== CAND1 – Cullin associated and neddylation dissociated 1 in Macaca mulatta [H9EMN0] ==

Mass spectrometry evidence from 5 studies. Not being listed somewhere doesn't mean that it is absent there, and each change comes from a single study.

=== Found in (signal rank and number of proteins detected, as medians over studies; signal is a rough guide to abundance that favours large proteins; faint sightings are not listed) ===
seminal plasma [#110 of 1600 (1 study)]
ovary [#270 of 4400 (1 study)]
hypothalamus [#340 of 6100 (1 study)]
superior temporal gyrus [#380 of 6000 (1 study)]
pituitary gland [#430 of 7200 (1 study)]
adrenal gland [#430 of 7100 (1 study)]
supramarginal gyrus [#410 of 6200 (1 study)]
frontal pole [#470 of 6000 (1 study)]
hippocampus [#460 of 5800 (1 study)]
fallopian tube [#490 of 6400 (1 study)]
thymus [#550 of 6800 (1 study)]
spleen [#600 of 6400 (1 study)]
stomach [#610 of 6600 (1 study)]
aortic arch [#520 of 4800 (1 study)]
uterus [#530 of 4800 (1 study)]
lung [#640 of 6200 (1 study)]
thyroid gland [#640 of 5000 (1 study)]
cecum [#730 of 6500 (1 study)]
ileocecum [#720 of 5300 (1 study)]
duodenum [#760 of 5900 (1 study)]
kidney [#800 of 5900 (1 study)]
entorhinal cortex [#380 of 1300 (1 study)]
primary visual cortex [#370 of 1200 (1 study)]
pancreas [#860 of 5300 (1 study)]
femoral artery [#780 of 3500 (1 study)]
femoral vein [#760 of 3300 (1 study)]
dorsolateral prefrontal cortex [#450 of 1100 (1 study)]
liver [#1100 of 4900 (1 study)]
skin of back [#1200 of 5300 (1 study)]
skeletal muscle [#920 of 2000 (1 study)]
heart [#1300 of 3300 (1 study)]

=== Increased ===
albumin-depleted amniotic fluid from pregnant rhesus macaques; gestation day 110 vs day 85: 1.4× (n=7)
lens nucleus of female rhesus macaques; water-insoluble vs water-soluble fraction, young: 3.4× (n=4)

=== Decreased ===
albumin-depleted amniotic fluid from pregnant rhesus macaques; gestation day 135 vs day 110: 1.4× (n=7)